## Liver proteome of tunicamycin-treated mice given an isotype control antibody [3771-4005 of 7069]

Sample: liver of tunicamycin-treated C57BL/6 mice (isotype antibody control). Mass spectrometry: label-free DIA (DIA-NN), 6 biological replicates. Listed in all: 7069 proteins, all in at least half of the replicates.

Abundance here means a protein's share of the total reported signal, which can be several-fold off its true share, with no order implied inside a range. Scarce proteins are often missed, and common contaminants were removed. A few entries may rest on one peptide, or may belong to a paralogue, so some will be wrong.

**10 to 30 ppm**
- Abcb4 (Phosphatidylcholine translocator ABCB4) [P21440]
- Abhd15 (Protein ABHD15) [Q5F2F2]
- Abhd4 ((Lyso)-N-acylphosphatidylethanolamine lipase) [Q8VD66]
- Abi2/Abi1 (Abl interactor 2) [P62484]
- Adck5 (Uncharacterized aarF domain-containing protein kinase 5) [Q80V03]
- Ahctf1 (Protein ELYS) [Q8CJF7]
- Alas1 (5-aminolevulinate synthase, non-specific, mitochondrial) [Q8VC19]
- Alg3 (Dol-P-Man:Man(5)GlcNAc(2)-PP-Dol alpha-1,3-mannosyltransferase) [Q8K2A8]
- Alg8 (Dolichyl pyrophosphate Glc1Man9GlcNAc2 alpha-1,3-glucosyltransferase) [Q6P8H8]
- Ano10 (Anoctamin-10) [Q8BH79]
- Apoa2 (Apolipoprotein A-II) [P09813]
- Apoa5 (Apolipoprotein A-V) [Q8C7G5]
- Apoc1 (Apolipoprotein C-I) [P34928]
- Apod (Apolipoprotein D) [P51910]
- Arfgef1 (Brefeldin A-inhibited guanine nucleotide-exchange protein 1) [G3X9K3]
- Arhgef12 (Rho guanine nucleotide exchange factor 12) [Q8R4H2]
- Arl2 (ADP-ribosylation factor-like protein 2) [Q9D0J4]
- Armc8 (Armadillo repeat-containing protein 8) [Q9DBR3]
- Aspa (Aspartoacylase) [Q8R3P0]
- Aven (Cell death regulator Aven) [Q9D9K3]
- B4galnt1 (Beta-1,4 N-acetylgalactosaminyltransferase 1) [Q09200]
- Bak1 (Bcl-2 homologous antagonist/killer) [O08734]
- Bloc1s5 (Biogenesis of lysosome-related organelles complex 1 subunit 5) [Q8R015]
- Bud31 (Protein BUD31 homolog) [Q6PGH1]
- Bysl (Bystin) [O54825]
- Carmil2 (Capping protein, Arp2/3 and myosin-I linker protein 2) [Q3V3V9]
- Casp7 (Caspase-7) [P97864]
- Casp9 (Caspase-9) [Q8C3Q9]
- Cd2bp2 (CD2 antigen cytoplasmic tail-binding protein 2) [Q9CWK3]
- Cdc37l1 (Hsp90 co-chaperone Cdc37-like 1) [Q9CZP7]
- Cdk6 (Cyclin-dependent kinase 6) [Q64261]
- Cdkn1b (Cyclin-dependent kinase inhibitor 1B) [P46414]
- Celsr3 (Cadherin EGF LAG seven-pass G-type receptor 3) [Q91ZI0]
- Chmp5 (Charged multivesicular body protein 5) [Q9D7S9]
- Ckap5 (Cytoskeleton-associated protein 5) [A2AGT5]
- Cldn1 (Claudin-1) [O88551]
- Cnot3 (CCR4-NOT transcription complex subunit 3) [Q8K0V4]
- Cnot9 (CCR4-NOT transcription complex subunit 9) [Q9JKY0]
- Col18a1 (Collagen alpha-1(XVIII) chain) [P39061]
- Csnk1g1/Csnk1g2/Csnk1g3 (Casein kinase I isoform gamma-1) [Q8BTH8]
- Csrp2 (Cysteine and glycine-rich protein 2) [P97314]
- Cyp2u1 (Cytochrome P450 2U1) [Q9CX98]
- Cyp4a10 (Cytochrome P450 4A10) [O88833]
- Cyria/Cyrib (CYFIP-related Rac1 interactor A) [Q8BHZ0]
- Dbr1 (Lariat debranching enzyme) [Q923B1]
- Dctn5 (Dynactin subunit 5) [Q9QZB9]
- Ddx28 (Probable ATP-dependent RNA helicase DDX28) [Q9CWT6]
- Ddx51 (ATP-dependent RNA helicase DDX51) [Q6P9R1]
- Ddx56 (Probable ATP-dependent RNA helicase DDX56) [Q9D0R4]
- Dhrs3 (Short-chain dehydrogenase/reductase 3) [O88876]
- Dmac2l (ATP synthase subunit s, mitochondrial) [Q9CRA7]
- Dolpp1 (Dolichyldiphosphatase 1) [Q9JMF7]
- Dsp (Desmoplakin) [E9Q557]
- Dst (Dystonin) [Q91ZU6]
- Dtd2 (D-aminoacyl-tRNA deacylase 2) [Q8BHA3]
- Eef1akmt4-Ece2 (EEF1AKMT4-ECE2 readthrough transcript protein) [P0DPD9]
- Efr3a (Protein EFR3 homolog A) [Q8BG67]
- Elmod2 (ELMO domain-containing protein 2) [Q8BGF6]
- Enpp1 (Ectonucleotide pyrophosphatase/phosphodiesterase family member 1) [P06802]
- Enpp4 (Bis(5'-adenosyl)-triphosphatase enpp4) [Q8BTJ4]
- Errfi1 (ERBB receptor feedback inhibitor 1) [Q99JZ7]
- Etfbkmt (Electron transfer flavoprotein beta subunit lysine methyltransferase) [Q80ZM3]
- Exoc5 (Exocyst complex component 5) [Q3TPX4]
- Exoc8 (Exocyst complex component 8) [Q6PGF7]
- Exosc6 (Exosome complex component MTR3) [Q8BTW3]
- Exosc7 (Exosome complex exonuclease RRP42) [Q9D0M0]
- Exosc8 (Exosome complex component RRP43) [Q9D753]
- F10 (Coagulation factor X) [O88947]
- Fam83b (Protein FAM83B) [Q0VBM2]
- Fam91a1 (Protein FAM91A1) [Q3UVG3]
- Farp2 (FERM, ARHGEF and pleckstrin domain-containing protein 2) [Q91VS8]
- Fcgrt (IgG receptor FcRn large subunit p51) [Q61559]
- Fdft1 (Squalene synthase) [P53798]
- Fen1 (Flap endonuclease 1) [P39749]
- Flnc (Filamin-C) [Q8VHX6]
- Fndc3b (Fibronectin type III domain-containing protein 3B) [Q6NWW9]
- Furin (Furin) [P23188]
- Galc (Galactocerebrosidase) [P54818]
- Gdpgp1 (GDP-D-glucose phosphorylase 1) [Q3TLS3]
- Ggh (Gamma-glutamyl hydrolase) [Q9Z0L8]
- Ggps1 (Geranylgeranyl pyrophosphate synthase) [Q9WTN0]
- Gimap4 (GTPase IMAP family member 4) [Q99JY3]
- Gla (Alpha-galactosidase A) [P51569]
- Glyr1 (Cytokine-like nuclear factor N-PAC) [Q922P9]
- Gng5 (Guanine nucleotide-binding protein G(I)/G(S)/G(O) subunit gamma-5) [Q80SZ7]
- Golga4 (Golgin subfamily A member 4) [Q91VW5]
- Gpkow (G-patch domain and KOW motifs-containing protein) [Q56A08]
- Grk2 (Beta-adrenergic receptor kinase 1) [Q99MK8]
- Hgsnat (Heparan-alpha-glucosaminide N-acetyltransferase) [Q3UDW8]
- Hikeshi (Protein Hikeshi) [Q9DD02]
- Hpn (Serine protease hepsin) [O35453]
- Impdh1 (Inosine-5'-monophosphate dehydrogenase 1) [P50096]
- Inpp5b (Type II inositol 1,4,5-trisphosphate 5-phosphatase) [Q8K337]
- Insr (Insulin receptor) [P15208]
- Ipo9 (Importin-9) [Q91YE6]
- Irgq (Immunity-related GTPase family Q protein) [Q8VIM9]
- Itih3 (Inter-alpha-trypsin inhibitor heavy chain H3) [Q61704]
- Itpr1/Itpr2 (Inositol 1,4,5-trisphosphate-gated calcium channel ITPR1) [P11881]
- Kcmf1 (E3 ubiquitin-protein ligase KCMF1) [Q80UY2]
- Kif1b (Kinesin-like protein KIF1B) [Q60575]
- Klhl9/Klhl13 (Kelch-like protein 9) [Q6ZPT1]
- Lamtor2 (Ragulator complex protein LAMTOR2) [Q9JHS3]
- Larp7 (La-related protein 7) [Q05CL8]
- Lck/Hck/Fgr/… (Proto-oncogene tyrosine-protein kinase LCK) [P06240]
- Lhpp (Phospholysine phosphohistidine inorganic pyrophosphate phosphatase) [Q9D7I5]
- Lpgat1 (Acyl-CoA:lysophosphatidylglycerol acyltransferase 1) [Q91YX5]
- Lrrc40 (Leucine-rich repeat-containing protein 40) [Q9CRC8]
- Ltn1 (E3 ubiquitin-protein ligase listerin) [Q6A009]
- Lztfl1 (Leucine zipper transcription factor-like protein 1) [Q9JHQ5]
- Macf1 (Microtubule-actin cross-linking factor 1, isoforms 6/7) [Q69ZZ9]
- Masp2 (Mannan-binding lectin serine protease 2) [Q91WP0]
- Mbd2 (Methyl-CpG-binding domain protein 2) [Q9Z2E1]
- Mei4 (Meiosis-specific protein MEI4) [Q8BRM6]
- Mfap1a/Mfap1b (Microfibrillar-associated protein 1A) [C0HKD8]
- Mfsd3 (Major facilitator superfamily domain-containing protein 3) [Q5U419]
- Mlf2 (Myeloid leukemia factor 2) [Q99KX1]
- Mrpl20 (Large ribosomal subunit protein bL20m) [Q9CQL4]
- Mrps12 (Small ribosomal subunit protein uS12m) [O35680]
- mt-Nd3 (NADH-ubiquinone oxidoreductase chain 3) [P03899]
- Mtfr1l (Mitochondrial fission regulator 1-like) [Q9CWE0]
- Mtor (Serine/threonine-protein kinase mTOR) [Q9JLN9]
- Mtr (Methionine synthase) [A6H5Y3]
- Mtus1 (Microtubule-associated tumor suppressor 1 homolog) [Q5HZI1]
- Nek7 (Serine/threonine-protein kinase Nek7) [Q9ES74]
- Nek9 (Serine/threonine-protein kinase Nek9) [Q8K1R7]
- Nfib (Nuclear factor 1 B-type) [P97863]
- Nherf2 (Na(+)/H(+) exchange regulatory cofactor NHE-RF2) [Q9JHL1]
- Nisch (Nischarin) [Q80TM9]
- Nol6 (Nucleolar protein 6) [Q8R5K4]
- Nt5dc1 (5'-nucleotidase domain-containing protein 1) [Q8C5P5]
- Nup37 (Nucleoporin Nup37) [Q9CWU9]
- Nup50 (Nuclear pore complex protein Nup50) [Q9JIH2]
- Nxf1 (Nuclear RNA export factor 1) [Q99JX7]
- Oard1 (ADP-ribose glycohydrolase OARD1) [Q8R5F3]
- Optn (Optineurin) [Q8K3K8]
- P01630 (Ig kappa chain V-II region 7S34.1)
- Pak1ip1 (p21-activated protein kinase-interacting protein 1) [Q9DCE5]
- Pex1 (Peroxisomal ATPase PEX1) [Q5BL07]
- Pkn1 (Serine/threonine-protein kinase N1) [P70268]
- Plxna4 (Plexin-A4) [Q80UG2]
- Pml (Protein PML) [Q60953]
- Pmvk (Phosphomevalonate kinase) [Q9D1G2]
- Pofut1 (GDP-fucose protein O-fucosyltransferase 1) [Q91ZW2]
- Polr1d (DNA-directed RNA polymerases I and III subunit RPAC2) [P97304]
- Polr2c (DNA-directed RNA polymerase II subunit RPB3) [P97760]
- Polr2h (DNA-directed RNA polymerases I, II, and III subunit RPABC3) [Q923G2]
- Polr2i (DNA-directed RNA polymerase II subunit RPB9) [P60898]
- Ppp2r5c (Serine/threonine-protein phosphatase 2A 56 kDa regulatory subunit gamma isoform) [Q60996]
- Ppp4r1 (Serine/threonine-protein phosphatase 4 regulatory subunit 1) [Q8K2V1]
- Psmd10 (26S proteasome non-ATPase regulatory subunit 10) [Q9Z2X2]
- Ptcd2 (Pentatricopeptide repeat-containing protein 2, mitochondrial) [Q8R3K3]
- Ptpn2 (Tyrosine-protein phosphatase non-receptor type 2) [Q06180]
- Ptpn23 (Tyrosine-protein phosphatase non-receptor type 23) [Q6PB44]
- Pum1 (Pumilio homolog 1) [Q80U78]
- Pum2/Pum1 (Pumilio homolog 2) [Q80U58]
- Q80WR5 (UPF0688 protein C1orf174 homolog)
- Rab24 (Ras-related protein Rab-24) [P35290]
- Rab33b (Ras-related protein Rab-33B) [O35963]
- Rabac1 (Prenylated Rab acceptor protein 1) [Q9Z0S9]
- Rabep2 (Rab GTPase-binding effector protein 2) [Q91WG2]
- Rars2 (Probable arginine--tRNA ligase, mitochondrial) [Q3U186]
- Rasgrp2 (RAS guanyl-releasing protein 2) [Q9QUG9]
- Rbm5 (RNA-binding protein 5) [Q91YE7]
- Rbms1 (RNA-binding motif, single-stranded-interacting protein 1) [Q91W59]
- Rbmx (RNA-binding motif protein, X chromosome) [Q9WV02]
- Reps1/Reps2 (RalBP1-associated Eps domain-containing protein 1) [O54916]
- Rft1 (Man(5)GlcNAc(2)-PP-dolichol translocation protein RFT1) [Q8C3B8]
- Rhob/Rhoc/Rhoa (Rho-related GTP-binding protein RhoB) [P62746]
- Riox2 (Ribosomal oxygenase 2) [Q8CD15]
- Rmc1 (Regulator of MON1-CCZ1 complex) [Q8VC42]
- Rpa1 (Replication protein A 70 kDa DNA-binding subunit) [Q8VEE4]
- Rps19bp1 (Active regulator of SIRT1) [Q8C6B9]
- RtcA (RNA 3'-terminal phosphate cyclase) [Q9D7H3]
- Saa1 (Serum amyloid A-1 protein) [P05366]
- Safb2 (Scaffold attachment factor B2) [Q80YR5]
- Scamp2 (Secretory carrier-associated membrane protein 2) [Q9ERN0]
- Scyl1 (N-terminal kinase-like protein) [Q9EQC5]
- Sdhaf1 (Succinate dehydrogenase assembly factor 1, mitochondrial) [Q3U276]
- Sec31b/Sec31a (Protein transport protein Sec31B) [Q3TZ89]
- Septin4 (Septin-4) [P28661]
- Septin5 (Septin-5) [Q9Z2Q6]
- Serpina10 (Protein Z-dependent protease inhibitor) [Q8R121]
- Serpinf1 (Pigment epithelium-derived factor) [P97298]
- Sh3pxd2a (SH3 and PX domain-containing protein 2A) [O89032]
- Slain2 (SLAIN motif-containing protein 2) [Q8CI08]
- Slc16a7 (Monocarboxylate transporter 2) [O70451]
- Slc25a46 (Mitochondrial outer membrane protein SLC25A46) [Q9CQS4]
- Slc25a51 (Mitochondrial nicotinamide adenine dinucleotide transporter SLC25A51) [Q5HZI9]
- Slc2a9 (Solute carrier family 2, facilitated glucose transporter member 9) [Q3T9X0]
- Slc39a11 (Zinc transporter ZIP11) [Q8BWY7]
- Slco2a1 (Solute carrier organic anion transporter family member 2A1) [Q9EPT5]
- Smarca5 (SWI/SNF-related matrix-associated actin-dependent regulator of chromatin subfamily A member 5) [Q91ZW3]
- Smarce1 (SWI/SNF-related matrix-associated actin-dependent regulator of chromatin subfamily E member 1) [O54941]
- Smndc1 (Survival of motor neuron-related-splicing factor 30) [Q8BGT7]
- Smyd5 (Protein-lysine N-trimethyltransferase SMYD5) [Q3TYX3]
- Spag7 (Sperm-associated antigen 7) [Q7TNE3]
- Sptlc1 (Serine palmitoyltransferase 1) [O35704]
- Ssrp1 (FACT complex subunit SSRP1) [Q08943]
- Stambp (STAM-binding protein) [Q9CQ26]
- Stk24 (Serine/threonine-protein kinase 24) [Q99KH8]
- Stk3/Stk4 (Serine/threonine-protein kinase 3) [Q9JI10]
- Strip1 (Striatin-interacting protein 1) [Q8C079]
- Sumo3 (Small ubiquitin-related modifier 3) [Q9Z172]
- Swap70 (Switch-associated protein 70) [Q6A028]
- Synj1 (Synaptojanin-1) [Q8CHC4]
- Tap2 (Antigen peptide transporter 2) [P36371]
- Thyn1 (Thymocyte nuclear protein 1) [Q91YJ3]
- Timm17a (Mitochondrial import inner membrane translocase subunit Tim17-A) [Q9Z0V8]
- Tk2 (Thymidine kinase 2, mitochondrial) [Q9R088]
- Tlcd1 (TLC domain-containing protein 1) [Q99JT6]
- Tmed1 (Transmembrane emp24 domain-containing protein 1) [Q3V009]
- Tmem230 (Transmembrane protein 230) [Q8CIB6]
- Toe1 (Target of EGR1 protein 1) [Q9D2E2]
- Tppp (Tubulin polymerization-promoting protein) [Q7TQD2]
- Trim56 (E3 ubiquitin-protein ligase TRIM56) [Q80VI1]
- Trip12 (E3 ubiquitin-protein ligase TRIP12) [G5E870]
- Ttc39b (Tetratricopeptide repeat protein 39B) [Q8BYY4]
- Tut7 (Terminal uridylyltransferase 7) [Q5BLK4]
- Uaca (Uveal autoantigen with coiled-coil domains and ankyrin repeats) [Q8CGB3]
- Ube2f (NEDD8-conjugating enzyme UBE2F) [Q9CY34]
- Ubr2 (E3 ubiquitin-protein ligase UBR2) [Q6WKZ8]
- Ubtf (Nucleolar transcription factor 1) [P25976]
- Uqcc1 (Ubiquinol-cytochrome c reductase complex assembly factor 1) [Q9CWU6]
- Use1 (Vesicle transport protein USE1) [Q9CQ56]
- Usp24 (Ubiquitin carboxyl-terminal hydrolase 24) [B1AY13]
- Usp39 (Ubiquitin carboxyl-terminal hydrolase 39) [Q3TIX9]
- Usp8 (Ubiquitin carboxyl-terminal hydrolase 8) [Q80U87]
- Vil1 (Villin-1) [Q62468]
- Vps4a (Vacuolar protein sorting-associated protein 4A) [Q8VEJ9]
- Wdr12 (Ribosome biogenesis protein WDR12) [Q9JJA4]
- Wdr91 (WD repeat-containing protein 91) [Q7TMQ7]
- Wipf3 (WAS/WASL-interacting protein family member 3) [P0C7L0]
- Wnk1 (Serine/threonine-protein kinase WNK1) [P83741]
- Znf622 (Cytoplasmic 60S subunit biogenesis factor ZNF622) [Q91VY9]
- Zw10 (Centromere/kinetochore protein zw10 homolog) [O54692]